Title: LMLN (Leishmanolysin-like peptidase), Homo sapiens [Q96KR4]

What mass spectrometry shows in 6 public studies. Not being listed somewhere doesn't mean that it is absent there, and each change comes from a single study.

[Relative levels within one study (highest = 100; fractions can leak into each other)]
  T47D cells 100, CAL-51 cells 38, MDA-MB-157 cells 36, HCC1419 cells 27, down to HCC38 cells 19
  Jurkat cells 100, PF-382 cells 65, MN-60 cells 64, MOLT-3 cells 61, down to NALL-1 cells 14

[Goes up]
  day 6 vs day 0 of neuronal differentiation — H9 human embryonic stem cells differentiating into induced neurons by NGN2 induction — 1.5x (n=2)
  day 8 vs day 0 of neuronal differentiation — H9 human embryonic stem cells differentiating into induced neurons by NGN2 induction — 1.6x (n=2)
  day 10 vs day 0 of neuronal differentiation — H9 human embryonic stem cells differentiating into induced neurons by NGN2 induction — 1.8x (n=2)
  day 12 vs day 0 of neuronal differentiation — H9 human embryonic stem cells differentiating into induced neurons by NGN2 induction — 1.7x (n=2)
  differentiation for 10 days vs undifferentiated, wild type — human SH-SY5Y neuroblastoma cells — 3.2x (n=3)

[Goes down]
  iPSC 201B7 vs parental dermal fibroblasts — human induced pluripotent stem cells 201B7 vs human dermal fibroblasts HDF1388 in culture — quantified only in Fibroblasts (n=3)

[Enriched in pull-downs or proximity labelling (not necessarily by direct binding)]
  anti-PD-L1 proximity biotinylation pull-down vs IgG1 isotype control — streptavidin pull-downs of surface proximity-biotinylated proteins from human BLM melanoma cells — 3.1x (n=3)